== TGGT1_239010 (Uncharacterized protein) in Toxoplasma gondii ==

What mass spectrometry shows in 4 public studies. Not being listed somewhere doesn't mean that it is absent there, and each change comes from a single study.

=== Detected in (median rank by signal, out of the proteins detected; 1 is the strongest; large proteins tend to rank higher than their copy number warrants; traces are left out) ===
  cultured cells	#1100 of 2600 (1 study)
  tachyzoites	#1600 of 4800 (2 studies, 1100 to 2100)

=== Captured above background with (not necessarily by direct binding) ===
  anti-HA pull-downs from human foreskin fibroblasts infected with Toxoplasma gondii RH strain | HCE1-HA pull-down vs untagged RH control pull-down | 29× (n=2)